== LRRC58 siRNA versus control siRNA in cysteine-starved human HEK293T cells: proteome changes ==

HEK293T cells were transfected with siRNA against LRRC58 or a non-targeting siRNA and cultured for 24 h without cysteine. LRRC58 is a cullin-RING ligase substrate receptor whose protein level rises when cysteine is scarce, and which directs cysteine dioxygenase (CDO1) to the proteasome. The comparison is made under starvation, when LRRC58 is normally most abundant.

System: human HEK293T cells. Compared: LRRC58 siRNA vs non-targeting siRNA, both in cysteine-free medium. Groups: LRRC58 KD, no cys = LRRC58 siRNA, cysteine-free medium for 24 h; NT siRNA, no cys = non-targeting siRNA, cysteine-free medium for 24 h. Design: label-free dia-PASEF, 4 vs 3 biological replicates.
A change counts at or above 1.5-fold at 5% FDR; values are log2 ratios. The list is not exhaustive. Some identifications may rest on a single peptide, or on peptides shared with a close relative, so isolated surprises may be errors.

Of 5587 proteins compared, none was higher and 1 lower in “LRRC58 KD, no cys” than in “NT siRNA, no cys”.

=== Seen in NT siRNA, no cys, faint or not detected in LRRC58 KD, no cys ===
* LRRC58	3/3 replicates

LRRC58 is detected in the control-siRNA cells but not after knockdown, confirming depletion.